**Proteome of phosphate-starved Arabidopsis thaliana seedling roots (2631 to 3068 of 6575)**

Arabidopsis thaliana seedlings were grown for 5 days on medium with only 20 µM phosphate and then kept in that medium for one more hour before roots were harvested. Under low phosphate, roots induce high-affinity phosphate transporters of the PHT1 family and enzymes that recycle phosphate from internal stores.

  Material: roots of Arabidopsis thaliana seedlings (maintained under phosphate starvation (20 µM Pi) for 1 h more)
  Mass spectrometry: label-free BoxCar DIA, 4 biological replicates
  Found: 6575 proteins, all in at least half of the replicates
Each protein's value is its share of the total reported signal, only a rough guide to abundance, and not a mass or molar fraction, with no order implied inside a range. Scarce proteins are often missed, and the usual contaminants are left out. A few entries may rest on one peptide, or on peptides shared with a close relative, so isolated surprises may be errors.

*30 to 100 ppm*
gene	protein
ABC1	Protein ABC transporter 1, mitochondrial
ABC1K1	Protein ACTIVITY OF BC1 COMPLEX KINASE 1, chloroplastic
ABCC14	ABC transporter C family member 14
ABCI21	ABC transporter I family member 21
ABCI7	Protein ABCI7, chloroplastic
ADK	Adenylate kinase 1, chloroplastic
AGD9	Probable ADP-ribosylation factor GTPase-activating protein AGD9
AGP30	Non-classical arabinogalactan protein 30
AHL21	AT-hook motif nuclear-localized protein 21
AHP3	Histidine-containing phosphotransfer protein 3
ALA1	Phospholipid-transporting ATPase 1
ALDH22A1	Aldehyde dehydrogenase 22A1
ALKBH10B	RNA demethylase ALKBH10B
AP3BA	AP3-complex subunit beta-A
AP3M	AP-3 complex subunit mu
APK1	Adenylyl-sulfate kinase 1, chloroplastic
APR1	5'-adenylylsulfate reductase 1, chloroplastic
APUM5	Pumilio homolog 5
ARGAH1	Arginase 1, mitochondrial
ARL8A	ADP-ribosylation factor-like protein 8a
ASPG1	Protein ASPARTIC PROTEASE IN GUARD CELL 1
At1g01453	Late embryogenesis abundant protein LEA-2 subgroup domain-containing protein
At1g02370	Pentatricopeptide repeat-containing protein At1g02370, mitochondrial
At1g03030	(thale cress) hypothetical protein
At1g04190	TPR3
At1g04970	Putative BPI/LBP family protein At1g04970
At1g05150	Uncharacterized TPR repeat-containing protein At1g05150
At1g14710	(thale cress) hypothetical protein
At1g16560	Post-GPI attachment to proteins factor 3
At1g16870	Small ribosomal subunit protein mS29
AT1G19140.1	
At1g20050	Probable 3-beta-hydroxysteroid-Delta(8),Delta(7)-isomerase
At1g21630	Calcium-binding EF hand family protein
At1g21660	AT1G21660 protein
At1g21670	(thale cress) hypothetical protein
At1g22660	Polynucleotide adenylyltransferase family protein
At1g23120	Polyketide cyclase/dehydrase and lipid transport superfamily protein
At1g23130	At1g23130/T26J12_10
At1g24240	At1g24240/F3I6_17
At1g29470	Probable methyltransferase PMT24
At1g30760	Monolignol oxidoreductase AtBBE-like 13
At1g32260	Uncharacterized protein
At1g34750	Probable protein phosphatase 2C 10
At1g45150	Alpha-1,6-mannosyl-glycoprotein 2-beta-N-acetylglucosaminyltransferase
At1g52740/At2g38810/H2AV	Probable histone H2A variant 3
At1g53760	(thale cress) hypothetical protein
At1g59710	Actin cross-linking protein (DUF569)
At1g62600	Flavin-containing monooxygenase FMO GS-OX-like 4
At1g65030	At1g65030
At1g65570	Pectin lyase-like superfamily protein
At1g70570	Anthranilate phosphoribosyltransferase
At1g73740	Glycosyltransferase
At1g75130	Putative cytochrome P450
At1g79270	YTH domain-containing family protein
At2g01410	NHL domain-containing protein
At2g04650	Uncharacterized protein
At2g04865	Protein MAIN-LIKE 2
At2g04940	Phospholipid scramblase
At2g05260	(thale cress) hypothetical protein
At2g05830	Methylthioribose-1-phosphate isomerase
At2g15220	Plant basic secretory protein (BSP) family protein
AT2G17930.1	
At2g18330	AAA-type ATPase family protein
At2g19940	Probable N-acetyl-gamma-glutamyl-phosphate reductase, chloroplastic
At2g20060	Large ribosomal subunit protein uL4m
At2g23540	GDSL esterase/lipase At2g23540
At2g25240	Serpin-Z10
At2g27140	At2g27140
At2g27260	(thale cress) hypothetical protein
At2g33590	CRL1
At2g34560	(thale cress) hypothetical protein
At2g36290	Alpha/beta-Hydrolases superfamily protein
At2g37050	Putative receptor-like protein kinase
At2g40730	CTEXP
At2g42690	Phospholipase A1-IIdelta
At2g43590	Endochitinase At2g43590
At2g44640	Expressed protein
At2g46560	Uncharacterized protein At2g46560
At2g47640	Small nuclear ribonucleoprotein Sm D2
At3g01590	glucose-6-phosphate 1-epimerase
At3g01930	Major facilitator superfamily protein
At3g02650	Small ribosomal subunit protein mS80 (rPPR6)
At3g02740	Peptidase A1 domain-containing protein
At3g03320	ASCH domain-containing protein
At3g04500	(thale cress) hypothetical protein
At3g06040	Ribosomal protein L12/ ATP-dependent Clp protease adaptor protein ClpS family protein
AT3G06670.1	
AT3G08600.1	
AT3G11070.1	
At3g11780	MD-2-related lipid recognition domain-containing protein / ML domain-containing protein
At3g12010	C18orf8
AT3G12480.1	
AT3G12670.1	
At3g12760	Defective in cullin neddylation protein
AT3G12915.1	
At3g16530	Lectin-like protein At3g16530
At3g17380	TRAF-like family protein
At3g18240	Small ribosomal subunit protein mS35 mitochondrial conserved domain-containing protein
At3g19870	AP-5 complex subunit beta-like protein
At3g20940	(thale cress) hypothetical protein
At3g21465	Adenylyl cyclase
At3g26380	Alpha-galactosidase
At3g26460	Major latex protein-like
At3g26560	Probable pre-mRNA-splicing factor ATP-dependent RNA helicase DEAH5
At3g26760	Alcohol dehydrogenase-like protein
At3g28670	At3g28670
At3g30841	Metalloenzyme domain-containing protein
At3g45740	Hydrolase family protein / HAD-superfamily protein
AT3G47800.1	
AT3G49990.1	
At3g56130	Lipoyl-binding domain-containing protein
At3g57790	Pectin lyase-like superfamily protein
At3g58660	(thale cress) hypothetical protein
At3g59650	Large ribosomal subunit protein mL43
At3g61260	Uncharacterized protein At3g61260
At3g62280	GDSL esterase/lipase At3g62280
At3g62310	Probable pre-mRNA-splicing factor ATP-dependent RNA helicase DEAH2
At3g62580	Late embryogenesis abundant protein (LEA) family protein
At4g05150	Uncharacterized protein AT4g05150
At4g05400	At4g05400
At4g06744	Uncharacterized protein At4g06744
At4g09670	Uncharacterized oxidoreductase At4g09670
At4g13350	Uncharacterized protein AT4g13350
At4g15630	CASP-like protein 1E1
At4g15640	Adenylyl cyclase
At4g20450	Probable LRR receptor-like serine/threonine-protein kinase At4g20450
At4g21110	AT4g21110/F7J7_50
At4g22690	Putative cytochrome P450 protein
At4g22990	SPX domain-containing membrane protein At4g22990
At4g23510	Disease resistance protein (TIR-NBS-LRR class) family
At4g30600	AT4g30600/F17I23_60
At4g31930	Mitochondrial glycoprotein family protein
At4g38225	Glycerol kinase
At5g02230	Haloacid dehalogenase-like hydrolase (HAD) superfamily protein
At5g02240	Uncharacterized protein At5g02240
At5g03345	Membrane magnesium transporter
At5g06120	ARM repeat superfamily protein
At5g07910	Leucine-rich repeat (LRR) family protein
AT5G08580.1	
At5g10770	Aspartyl protease family protein At5g10770
At5g11700	Uncharacterized protein At5g11700
At5g12110	Elongation factor 1-beta 1
At5g12190	Splicing factor 3B subunit 6-like protein
At5g12410	THUMP domain-containing protein
At5g13030	Selenoprotein O
AT5G14030.1	
At5g14170	SWI/SNF complex component SNF12 homolog
At5g14720	Uncharacterized protein At5g14720
At5g14790	TOG domain-containing protein
At5g15870	glucan endo-1,3-beta-D-glucosidase
At5g15980	Small ribosomal subunit protein mS81 (rPPR8)
At5g18470	Bulb-type lectin domain-containing protein
At5g19230	Uncharacterized GPI-anchored protein At5g19230
At5g20060	Alpha/beta-Hydrolases superfamily protein
At5g20870	glucan endo-1,3-beta-D-glucosidase
At5g21060	Homoserine dehydrogenase
At5g21105	L-ascorbate oxidase
At5g23390	AT5g23390/T32G24_2
At5g23575	Uncharacterized protein At5g23575
At5g23890	AT5G23890 protein
At5g23920	DUF7733 domain-containing protein
At5g28740	Uncharacterized protein
At5g28840	GDP-mannose 3,5-epimerase
At5g35180	ENHANCED DISEASE RESISTANCE protein (DUF1336)
AT5G35430.1	
At5g36290	GDT1-like protein 3
At5g37475	Eukaryotic translation initiation factor 3 subunit J
At5g39970	Glucose/Sorbosone dehydrogenase domain-containing protein
At5g40640	Transmembrane protein
AT5G42090.1	
At5g42100	Glucan endo-1,3-beta-glucosidase 10
At5g42220	AT5g42220/K5J14_2
At5g44400	Berberine bridge enzyme-like 26
At5g46900	(thale cress) hypothetical protein
At5g48380	Probably inactive leucine-rich repeat receptor-like protein kinase At5g48380
At5g48960	HAD-superfamily hydrolase, subfamily IG, 5'-nucleotidase
At5g49555	Pyridine nucleotide-disulfide oxidoreductase domain-containing protein 2
At5g53650	Transmembrane protein
At5g55070	Dihydrolipoyllysine-residue succinyltransferase component of 2-oxoglutarate dehydrogenase complex 1, mitochondrial
At5g55140	Large ribosomal subunit protein uL30m
At5g56730	Zinc protease PQQL-like
At5g58490	NAD-dependent epimerase/dehydratase domain-containing protein
At5g59480	Putative ripening-related protein-like
At5g61820	Stress up-regulated Nod 19 protein
At5g63440	UPF0235 protein At5g63440
AT5G63620.1	
At5g65490	Protein ecdysoneless homolog
At5g66530	glucose-6-phosphate 1-epimerase
AT5G66860.1	
ATR2	NADPH--cytochrome P450 reductase 2
BGAL10	Beta-galactosidase 10
BGAL4	Beta-galactosidase 4
BGLU24	Beta-glucosidase 24
BGLU40	Beta-glucosidase 40
BXL1	Beta-D-xylosidase 1
CALS1	Callose synthase 1
CALS2	Callose synthase 2
CAR3	Protein C2-DOMAIN ABA-RELATED 3
CAR8	Protein C2-DOMAIN ABA-RELATED 8
CAT4	Cationic amino acid transporter 4, vacuolar
CBSDUF2	DUF21 domain-containing protein At4g14230
CCH	Copper transport protein CCH
CDSP32	Thioredoxin-like protein CDSP32, chloroplastic
CEL5	Endoglucanase 3
CESA1	Cellulose synthase A catalytic subunit 1 [UDP-forming]
CGR2	Probable pectin methylesterase CGR2
CID11	Polyadenylate-binding protein-interacting protein 11
CIP1	COP1-interactive protein 1
CKL2	Casein kinase 1-like protein 2
CLO	110 kDa U5 small nuclear ribonucleoprotein component CLO
CLPP2	ATP-dependent Clp protease proteolytic subunit 2, mitochondrial
CLPP6	ATP-dependent Clp protease proteolytic subunit 6, chloroplastic
COAD	Phosphopantetheine adenylyltransferase
COG4	Conserved oligomeric Golgi complex subunit 4
COQ3	Ubiquinone biosynthesis O-methyltransferase, mitochondrial
CP31B	RNA-binding protein CP31B, chloroplastic
CPK21	Calcium-dependent protein kinase 21
CPK29	Calcium-dependent protein kinase 29
CPSF160	Cleavage and polyadenylation specificity factor subunit 1
CRRSP4	Cysteine-rich repeat secretory protein 4
CSN5B	COP9 signalosome complex subunit 5b
CSP4	Cold shock domain-containing protein 4
CSP41B	Chloroplast stem-loop binding protein of 41 kDa b, chloroplastic
CXE2	Probable carboxylesterase 2
CYFBP	Fructose-1,6-bisphosphatase, cytosolic
CYP22	Peptidyl-prolyl cis-trans isomerase CYP22
CYP71B2	Cytochrome P450 71B2
CYP76C1	Cytochrome P450 76C1
DCP2	mRNA-decapping enzyme subunit 2
DCP5	Protein decapping 5
DGR2	Protein DUF642 L-GALACTONO-1,4-LACTONE-RESPONSIVE GENE 2
DHDPS2	4-hydroxy-tetrahydrodipicolinate synthase 2, chloroplastic
DIR14	Dirigent protein 14
DIR5	Dirigent protein 5
DJ1B	Protein DJ-1 homolog B
DPMS1	Dolichol-phosphate mannosyltransferase subunit 1
DTX47	Protein DETOXIFICATION 47, chloroplastic
DUT	Deoxyuridine 5'-triphosphate nucleotidohydrolase
DWF5	7-dehydrocholesterol reductase
ELD1	Glycosyltransferase-like KOBITO 1
ENGASE1	Cytosolic endo-beta-N-acetylglucosaminidase 1
ERD2B	ER lumen protein-retaining receptor B
EXLB1	Expansin-like B1
EXPA15	Expansin-A15
FC1	Ferrochelatase-1, chloroplastic/mitochondrial
FHY3	Protein FAR-RED ELONGATED HYPOCOTYL 3
FIP1	GEM-like protein 1
FLA10	Fasciclin-like arabinogalactan protein 10
FSD2	Superoxide dismutase [Fe] 2, chloroplastic
FTIP3	FT-interacting protein 3
FTSZ1	Cell division protein FtsZ homolog 1, chloroplastic
GASA7	Gibberellin-regulated protein 7
GAUT8	Galacturonosyltransferase 8
GB210	Nuclear pore complex protein GP210
GCS1	Mannosyl-oligosaccharide glucosidase GCS1
GES	(E,E)-geranyllinalool synthase
GET3C	ATPase GET3C
GGH3	Probable gamma-glutamyl hydrolase 3
GGP3	Gamma-glutamyl peptidase 3
GGT1	Glutathione hydrolase 1
GLCNAC1PUT1	UDP-N-acetylglucosamine diphosphorylase 1
GLP1	Germin-like protein subfamily T member 1
GMD1	GDP-mannose 4,6 dehydratase 1
GPA1	Guanine nucleotide-binding protein alpha-1 subunit
GPT1	Glucose-6-phosphate/phosphate translocator 1, chloroplastic
GPX1	Phospholipid hydroperoxide glutathione peroxidase 1, chloroplastic
GRDP1	Glycine-rich domain-containing protein 1
GSTT1	Glutathione S-transferase T1
GSTU7	Glutathione S-transferase U7
GSTU8	Glutathione S-transferase U8
HAL3A	Phosphopantothenoylcysteine decarboxylase
HDT2	Histone deacetylase HDT2
HMGB3	High mobility group B protein 3
HMT3	Homocysteine S-methyltransferase 3
HOL3	Probable thiol methyltransferase 2
HSK	Homoserine kinase
HSP21.7	21.7 kDa class VI heat shock protein
HTR2/At5g65350	Histone H3.1
I-2	Protein phosphatase inhibitor 2
IPP1	Isopentenyl-diphosphate Delta-isomerase I, chloroplastic
ISPG	4-hydroxy-3-methylbut-2-en-1-yl diphosphate synthase (ferredoxin), chloroplastic
KEU	SNARE-interacting protein KEULE
KLCR1	Protein KINESIN LIGHT CHAIN-RELATED 1
LAP3	Leucine aminopeptidase 3, chloroplastic
LHCB2.2	Chlorophyll a-b binding protein 2.2, chloroplastic
LWD1	WD repeat-containing protein LWD1
LYK4	LysM domain receptor-like kinase 4
MAEA	Protein MAEA homolog
MAM1	Methylthioalkylmalate synthase 1, chloroplastic
MAMYB	Transcription factor MAMYB
MCM4	DNA replication licensing factor MCM4
MED25	Mediator of RNA polymerase II transcription subunit 25
MES3	Methylesterase 3
MFP1	MAR-binding filament-like protein 1
MitHPPK/DHPS	Folate synthesis bifunctional protein, mitochondrial
MKK2	Mitogen-activated protein kinase kinase 2
MLP28	MLP-like protein 28
MNS3	Mannosyl-oligosaccharide 1,2-alpha-mannosidase MNS3
MOS14	Transportin MOS14
MSL1	Mechanosensitive ion channel protein 1, mitochondrial
MSRA3	Peptide methionine sulfoxide reductase A3
MTX1	Mitochondrial outer membrane import complex protein METAXIN
MVP1	Inactive GDSL esterase/lipase-like protein 25
NAGK	Acetylglutamate kinase, chloroplastic
NAGLU	Alpha-N-acetylglucosaminidase
NAP1;1	Nucleosome assembly protein 1;1
NAPRT1	Nicotinate phosphoribosyltransferase 1
NAT3	Nucleobase-ascorbate transporter 3
NAT6	Nucleobase-ascorbate transporter 6
NBR1	Protein NBR1 homolog
NIP1-1	Aquaporin NIP1-1
NOC2	Nucleolar complex-associated protein 2
NPC4	Non-specific phospholipase C4
NSH3	Nucleoside hydrolase 3
NTF2A	Nuclear transport factor 2A
NUP85	Nuclear pore complex protein NUP85
OFUT1	O-fucosyltransferase 1
OMR1	Threonine dehydratase biosynthetic, chloroplastic
OVA2	Isoleucine--tRNA ligase, chloroplastic/mitochondrial
P4H1	Prolyl 4-hydroxylase 1
PAO3	Polyamine oxidase 3
PAP13	Probable plastid-lipid-associated protein 13, chloroplastic
PAP6	Plastid-lipid-associated protein 6, chloroplastic
PAP9	Probable plastid-lipid-associated protein 9, chloroplastic
PATL1	Patellin-1
PATROL1	Protein unc-13 homolog
PDF2.2	Defensin-like protein 2
PDIL5-4	Protein disulfide-isomerase 5-4
PER33	Peroxidase 33
PER56	Peroxidase 56
PER64	Peroxidase 64
PES1	Phytyl ester synthase 1, chloroplastic
PHF1	SEC12-like protein 1
PHT1-4	Inorganic phosphate transporter 1-4
PHYB	Phytochrome B
PK	Pyridoxal kinase
PLC7	Phosphoinositide phospholipase C 7
PP2A8	Protein PHLOEM PROTEIN 2-LIKE A8
PPC3-1.2	Probable protein phosphatase 2C 20
PPOX2	Protoporphyrinogen oxidase 2, chloroplastic/mitochondrial
PRP40A	Pre-mRNA-processing protein 40A
PRS5	Ribose-phosphate pyrophosphokinase 5, chloroplastic
PRXQ	Peroxiredoxin Q, chloroplastic
PSAF	Photosystem I reaction center subunit III, chloroplastic
PSBQ1	Oxygen-evolving enhancer protein 3-1, chloroplastic
PYL2	Abscisic acid receptor PYL2
RABA1D	Ras-related protein RABA1d
RABE1D	Ras-related protein RABE1d
RAD23A	Probable ubiquitin receptor RAD23a
RBG6	Small ribosomal subunit protein mS86
RBOHD	Respiratory burst oxidase homolog protein D
RBP47B'	Polyadenylate-binding protein RBP47B'
RBSK	Ribokinase
RCE1	NEDD8-conjugating enzyme Ubc12
REN1	Rho GTPase-activating protein REN1
RER1	Protein RETICULATA-RELATED 1, chloroplastic
RFC1	Replication factor C subunit 1
RFNR2	Ferredoxin--NADP reductase, root isozyme 2, chloroplastic
RFS5	Probable galactinol--sucrose galactosyltransferase 5
RGLG2	E3 ubiquitin-protein ligase RGLG2
RH10	DEAD-box ATP-dependent RNA helicase 10
RH53	DEAD-box ATP-dependent RNA helicase 53, mitochondrial
RID2	18S rRNA (guanine-N(7))-methyltransferase RID2
RIN1	RuvB-like protein 1
RKL1	Probable inactive receptor kinase At1g48480
RLP4	Receptor-like protein 4
RNJ	Ribonuclease J
RNS2	Ribonuclease 2
ROSY1	MD-2-related lipid-recognition protein ROSY1
RPN8A	26S proteasome non-ATPase regulatory subunit 7 homolog A
RPS13	Small ribosomal subunit protein uS13m
RPS16-2	Small ribosomal subunit protein bS16m/bS16c
RPS19A	Small ribosomal subunit protein eS19z
RPS21B	Small ribosomal subunit protein eS21z
RPS23B	Small ribosomal subunit protein uS12y
RPT6B	26S proteasome regulatory subunit 8 homolog B
RS31	Serine/arginine-rich splicing factor RS31
S-ACP-DES4	Stearoyl-[acyl-carrier-protein] 9-desaturase 4, chloroplastic
SAE1A	SUMO-activating enzyme subunit 1A
SAL1	3'(2'),5'-bisphosphate nucleotidase 1
SBT2.1	Subtilisin-like protease SBT2.1
SBT3.5	Subtilisin-like protease SBT3.5
SCC3	Sister-chromatid cohesion protein 3
SCPL35	Serine carboxypeptidase-like 35
SDH2-1	Succinate dehydrogenase [ubiquinone] iron-sulfur subunit 1, mitochondrial
SDP6	Glycerol-3-phosphate dehydrogenase SDP6, mitochondrial
SDR3a	Short-chain dehydrogenase reductase 3a
SEC23A	Protein transport protein SEC23 A
SEC23D	Protein transport protein SEC23 D
SEH1	Protein SEH1
SGR6	Protein SHOOT GRAVITROPISM 6
SKS1	Monocopper oxidase-like protein SKS1
SMD1B	Small nuclear ribonucleoprotein SmD1b
SNX1	Sorting nexin 1
SPDSYN2	Spermidine synthase 2
SPHK1	Sphingosine kinase 1
SPS2	Probable sucrose-phosphate synthase 2
SQE4	Squalene epoxidase 4
SR45	Serine/arginine-rich splicing factor SR45
SRK2A	Serine/threonine-protein kinase SRK2A
SSL11	Protein STRICTOSIDINE SYNTHASE-LIKE 11
STP4	Sugar transport protein 4
SYNO	Asparagine--tRNA ligase, chloroplastic/mitochondrial
TAT3	Probable aminotransferase TAT3
TBL10	Protein trichome birefringence-like 10
TET3	Tetraspanin-3
TGD4	Protein TRIGALACTOSYLDIACYLGLYCEROL 4, chloroplastic
TH2	Bifunctional TH2 protein, mitochondrial
THA2	Probable low-specificity L-threonine aldolase 2
THAS1	Thalianol synthase 1
TIC214	Protein TIC 214
TMN3	Transmembrane 9 superfamily member 3
TMN8	Transmembrane 9 superfamily member 8
TPR2	Topless-related protein 2
TPS6	Alpha,alpha-trehalose-phosphate synthase [UDP-forming] 6
TRS120	Trafficking protein particle complex II-specific subunit 120 homolog
TS2	Threonine synthase 2, chloroplastic
TSB1	Tryptophan synthase beta chain 1, chloroplastic
TTL	Uric acid degradation bifunctional protein TTL
UEV1D	Ubiquitin-conjugating enzyme E2 variant 1D
UGE2	UDP-glucose 4-epimerase 2
UGE5	UDP-glucose 4-epimerase 5
UGT72B1	UDP-glycosyltransferase 72B1
UGT79B8	UDP-glycosyltransferase 79B8
UGT85A1	UDP-glycosyltransferase 85A1
UTR3/UTR1	UDP-galactose/UDP-glucose transporter 3
VHA-a1	V-type proton ATPase subunit a1
VHA-F	V-type proton ATPase subunit F
VIP2	Protein PAF1 homolog
VPS18	Vacuolar sorting protein 18
VTI11	Vesicle transport v-SNARE 11
XI-2	Myosin-6
XK2	Xylulose kinase 2
XTH11	Probable xyloglucan endotransglucosylase/hydrolase protein 11
XTH24	Xyloglucan endotransglucosylase/hydrolase protein 24
XXT5	Probable xyloglucan 6-xylosyltransferase 5
XYN3	Endo-1,4-beta-xylanase 3
ZDS1	Zeta-carotene desaturase, chloroplastic/chromoplastic